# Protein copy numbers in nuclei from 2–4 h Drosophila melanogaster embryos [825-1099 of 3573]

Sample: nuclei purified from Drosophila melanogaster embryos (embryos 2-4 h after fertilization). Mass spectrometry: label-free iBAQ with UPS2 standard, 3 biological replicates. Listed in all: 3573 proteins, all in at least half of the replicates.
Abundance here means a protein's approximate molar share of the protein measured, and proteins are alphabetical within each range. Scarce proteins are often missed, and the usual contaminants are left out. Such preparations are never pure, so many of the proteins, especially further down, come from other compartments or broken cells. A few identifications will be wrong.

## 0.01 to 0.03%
symbol,protein
Ada3,Diskette
AP-2alpha,AP-2 complex subunit alpha
Arc42,"Short-chain specific acyl-CoA dehydrogenase, mitochondrial"
ATPsynD,"ATP synthase subunit d, mitochondrial"
ATPsynF,"Putative ATP synthase subunit f, mitochondrial"
ATPsyngamma,"ATP synthase subunit gamma, mitochondrial"
beag,Beag
blp,Mitochondrial import inner membrane translocase subunit Tim16
bocks,LEM domain-containing protein Bocksbeutel
Brd7-9,Bromodomain containing 7/9
BRWD3,BRWD3
BuGZ,"CG17912, isoform A"
cactin,Splicing factor Cactin
Cdc16,Cell division cycle 16 ortholog
Cdk2,Cyclin-dependent kinase 2
CG13097,U3 small nucleolar ribonucleoprotein protein MPP10
CG1622-RA,"CG1622, isoform A"
CG17078,IP13429p
CG17514,"CG17514, isoform A"
CG17593-RA,"CG17593, isoform A"
CG18004-RA,"CG18004, isoform A"
CG3760-RB,IP16103p
CG4266,"CG4266, isoform B"
CG4452,"CG4452, isoform A"
CG4586,Acyl-coenzyme A oxidase
CG8368,"CG8368, isoform B"
CG8405,"CG8405, isoform A"
CG8963,"CG8963, isoform E"
CG9107,"CG9107, isoform A"
cg9346,U2 snRNP-associated SURP motif-containing protein
CG9915,"CG9915, isoform B"
Chd3,Chromodomain-helicase-DNA-binding protein 3
Cks30A,Cyclin-dependent kinases regulatory subunit
Clamp,Transcription factor Clamp
Clc,Clathrin light chain
CoRest,REST corepressor
Ctf4,Chromosome transmission fidelity 4
CycH,Cyclin H
CycK,"CG15218-PA, isoform A"
cyp33,Peptidyl-prolyl cis-trans isomerase E
Cypl,Peptidyl-prolyl cis-trans isomerase
dbe,KRR1 small subunit processome component homolog
Dbp80,DEAD-box helicase Dbp80
Dhc64C,"Dynein heavy chain, cytoplasmic"
Dlic,"Dynein light intermediate chain, isoform A"
Dmel\CG11920,FI08810p
Dmel\CG12301,LD31322p
Dmel\CG16753,LD46404p
Dmel\CG17168,RE68879p
Dmel\CG4332,Lipid scramblase CLPTM1L
Dmel\CG5913,Protein FAM98B
DnaJ-1,DnaJ protein homolog 1
dom,Helicase domino
e(y)3,Supporter of activation of yellow protein
eIF2A,Eukaryotic translation initiation factor 2A
eIF2B-gamma,eIF2B-gamma
Elba2,Early boundary activity protein 2
EMC3,ER membrane protein complex subunit 3
Fip1,Factor interacting with poly(A) polymerase 1
flw,Serine/threonine-protein phosphatase beta isoform
Gcn5,histone acetyltransferase
Grip71,Grip71
Hira,Protein HIRA homolog
how,Protein held out wings
IntS1,Integrator complex subunit 1
IntS10,Integrator complex subunit 10
IntS14,Integrator complex subunit 14
IntS2,Integrator complex subunit 2
IntS4,Integrator complex subunit 4
ix,Mediator of RNA polymerase II transcription subunit 29
jagn,Protein jagunal
kis,"Kismet, isoform C"
Klp67A,Kinesin-like protein
kra,Protein krasavietz
l(2)05714,LD03394p
l(2)37Cb,RNA helicase
LamC,Lamin-C
LD45253,GEO11246p1
Lis-1,Lissencephaly-1 homolog
mael,Protein maelstrom
Mat1,CDK7/cyclin H assembly factor MAT1
MBD-like,LD22928p
Mcm6,DNA replication licensing factor Mcm6
MED1,Mediator of RNA polymerase II transcription subunit 1
MED22,Mediator of RNA polymerase II transcription subunit 22
MED25,Mediator of RNA polymerase II transcription subunit 25
MED8,Mediator of RNA polymerase II transcription subunit 8
mip40,LD06557p
Moca-cyp,Peptidylprolyl cis-trans isomerase
mRpS4,U3 small nucleolar ribonucleoprotein protein IMP3
mt:CoIII,Cytochrome c oxidase subunit 3
Mtpalpha,"Trifunctional enzyme subunit alpha, mitochondrial"
Mtx2,LD33138p
mus101,BRCT-domain protein MUS101
Mybbp1A,Myb-binding protein 1A
Naa40,N-alpha-acetyltransferase 40
ncd,Protein claret segregational
ncm,Pre-mRNA-splicing factor CWC22 homolog
ND-49,"CG1970, isoform B"
ND-B17,GM23292p
Noc1,Nucleolar complex protein 1
Non1,Nucleolar GTP-binding protein 1
Not1,"Not1, isoform C"
Not3,CCR4-NOT transcription complex subunit 3
Odj,LD33778p
omd,Integrator complex subunit 5
osa,Trithorax group protein osa
P06732ups,KCRM_HUMAN_UPS Creatine kinase M-type (Chain 1-381)
P32,CG6459 protein
pho,Polycomb protein PHO
PIG-B,GPI mannosyltransferase 3
Pnn,"Pinin, isoform A"
Polr1F,RNA polymerase I subunit F
Pop2,poly(A)-specific ribonuclease
Prp39,Pre-mRNA-processing factor 39
RPA2,CG9273 protein
RpI1,DNA-directed RNA polymerase I subunit RPA1
Rrp42,Ribosomal RNA-processing protein 42
scaf6,LD21442p
Scsalpha1,"Succinate--CoA ligase [ADP/GDP-forming] subunit alpha, mitochondrial"
Sec63,RE14391p
Septin5,Septin
SF1,SF1 protein
Sgf29,SAGA-associated factor 29kDa
Ski6,FI07225p
SLIRP1,"CG33714, isoform A"
SMC1,Structural maintenance of chromosomes protein
SMC2,Structural maintenance of chromosomes protein
SMC5,"Smc5, isoform G"
smg,Protein Smaug
Smn,Survival motor neuron protein
Spf45,Splicing factor 45
Spp,SD07518p
spt4,Transcription elongation factor SPT4
Srrm1,Serine/arginine repetitive matrix protein 1
ssx,Protein sex-lethal
Taf10,Transcription initiation factor TFIID subunit 10
Tfb4,General transcription factor IIH subunit 3
TfIIA-S,Transcription initiation factor IIA subunit 2
TfIIEbeta,Transcription initiation factor IIE subunit beta
Tim23,SD19278p
vtd,DNA repair protein Rad21
xmas,Protein xmas
Xpd,Excision repair protein ERCC2/XPD
XRCC1,FI04011p
yl,Vitellogenin receptor Yl

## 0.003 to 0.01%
symbol,name
ADD1,"CG8290, isoform A"
AP-1-2beta,AP complex subunit beta
AP-2mu,"Adaptor protein complex 2, mu subunit, isoform A"
Arp6,Actin-related protein 6
ATPsynO,"ATP synthase subunit O, mitochondrial"
Bka,rRNA-processing protein FCF1 homolog
bon,"Bonus, isoform D"
CCT6,Chaperonin containing TCP1 subunit 6
CCT8,T-complex protein 1 subunit theta
CDK2AP1,"CDK2-associated protein 1, isoform A"
Cdk8,Cyclin-dependent kinase 8
Cdk9,Cyclin-dependent kinase 9
CG10057,LD36051p
CG10466,"CG10466, isoform B"
CG11076-RA,"CG11076, isoform A"
CG11164,Ribonuclease H2 subunit B
CG14210,"CG14210, isoform B"
CG14230,Probable RNA-binding protein CG14230
CG15747-RA,"CG15747, isoform A"
CG16985,CG16985 protein
CG17002,"CG17002, isoform C"
CG17327-RA,"CG17327, isoform A"
CG17361,CG17361 protein
CG17549,"CG17549, isoform B"
CG2076,"CG2076, isoform A"
CG2691,RRP12-like protein
CG3408,"CG3408, isoform A"
CG34179,"CG34179, isoform A"
CG3511,"CG3511, isoform A"
CG3817,RRP15-like protein
CG4119,CG4119
CG5180,"CG5180, isoform B"
CG5516,"CG5516, isoform A"
CG6179,Nitric oxide synthase-interacting protein homolog
CG6712,Probable ribosome production factor 1
CG6724,Ribosome biogenesis protein WDR12 homolog
CG6767,"CG6767, isoform A"
CG8478,"CG8478, isoform B"
CG8939,Putative rRNA methyltransferase
CG9776,Zinc finger matrin-type protein CG9776
chb,CLIP-associating protein
cmet,Kinesin-like protein
Cwc25,Cwc25
CycC,Cyclin-C
d4,"D4, isoform C"
dgt6,Augmin complex subunit dgt6
Dmel\CG12608,LD30439p
Dmel\CG14014,RE73577p
Dmel\CG14309,Heparanase
Dmel\CG32708,Activator of basal transcription 1
Dmel\CG4806,LD27920p
Dmel\CG5886,GH01188p
Drp1,"Dynamin related protein 1, isoform A"
east,"Enhanced adult sensory threshold, isoform B"
EG:8D8.4,EG:8D8.4 protein
eIF1,Eukaryotic translation initiation factor eIF1
eIF2B-alpha,EIF2B-alpha protein
Gas41,YEATS domain-containing protein 4
gish,"Gilgamesh, isoform L"
glu,Structural maintenance of chromosomes protein
kin17,FI03293p
l(2)tid,"DnaJ homolog l(2)tid, mitochondrial"
lds,Transcription termination factor 2
LSm1,U6 snRNA-associated Sm-like protein LSm1
MAGE,MAGE
Mat89Ba,Nucleolar protein 6
MED16,Mediator of RNA polymerase II transcription subunit 16
MED23,Mediator of RNA polymerase II transcription subunit 23
MED24,Mediator of RNA polymerase II transcription subunit 24
mei-38,FI07204p
Mlc-c,Myosin-2 essential light chain
mRNA-cap,mRNA-capping enzyme
msd1,Augmin complex subunit msd1
Mtr3,FI01414p
mTTF,"Transcription termination factor, mitochondrial"
ND-ASHI,"NADH dehydrogenase [ubiquinone] 1 beta subcomplex subunit 8, mitochondrial"
ND-B12,"CG10320, isoform A"
ND-B17.2,NADH dehydrogenase [ubiquinone] 1 alpha subcomplex subunit 12
ND-B22,NADH dehydrogenase [ubiquinone] 1 beta subcomplex subunit 9
ND-SGDH,"NADH dehydrogenase [ubiquinone] 1 beta subcomplex subunit 5, mitochondrial"
Nemp,Nuclear envelope integral membrane protein
Noc2,Nucleolar complex protein 2
Nph,"CG7911, isoform A"
Ns1,Guanine nucleotide-binding protein-like 3 homolog
nxf2,Nuclear RNA export factor 2
OstStt3,Oligosaccharyl transferase 3
Panx,Protein panoramix
Paris,Zinc finger protein Paris
PNKP,FI07206p
Pp1alpha-96A,Serine/threonine-protein phosphatase alpha-1 isoform
PQBP1,LD40504p
ptch,28S rRNA (uridine-N(3))-methyltransferase
Rcd5,GH01794p
rdx-RA,RE09961p
RFeSP,"Cytochrome b-c1 complex subunit Rieske, mitochondrial"
Rga,Regulator of gene activity
Rs1,RNA helicase
Rtc1,Probable RNA 3'-terminal phosphate cyclase-like protein
SA1,LD34181p
Sap130,"Sin3A-associated protein 130, isoform C"
Sas10,Something about silencing protein 10
Sec22,EG:34F3.8 protein
Sf3b5,Splicing factor 3B subunit 5
Sfmbt,Polycomb protein Sfmbt
sgg,Protein kinase shaggy
slmb,LD08669p
snama,"Something that sticks like glue, isoform A"
Spase25,Signal peptidase complex subunit 2
SpnE,Spindle E
Sry-delta,Serendipity locus protein delta
ssp,LD31163p
Stim,Stromal interaction molecule homolog
Su(var)3-3,Possible lysine-specific histone demethylase 1
sub,Kinesin-like protein subito
sun,Protein stunted
sw,Cytoplasmic dynein 1 intermediate chain
Syf2,Pre-mRNA-splicing factor Syf2
Tango5,"CG32675-PA, isoform A"
Tbp,TATA-box-binding protein
TfIIS,Transcription elongation factor S-II
TppII,Tripeptidyl-peptidase 2
UQCR-Q,Cytochrome b-c1 complex subunit 8
Usp10,"CG32479, isoform A"
Veneno,Veneno
woc,"Without children, isoform D"
yem,yemanuclein
YL-1,Vacuolar protein sorting-associated protein 72 homolog
zf30C,LD23102p
zld,Transcription factor Zelda